Title: 14-Hydroxytetradecanoic acid

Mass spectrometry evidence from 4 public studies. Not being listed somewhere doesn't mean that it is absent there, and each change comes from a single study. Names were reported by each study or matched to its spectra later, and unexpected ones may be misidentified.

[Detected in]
• larva (Danio rerio) [1 study]
• fibroblasts (Homo sapiens) [1 study]
• skeletal muscle (Mus musculus) [1 study]
• soft tissue sarcoma (Mus musculus) [1 study]
• liver (Mus musculus) [1 study]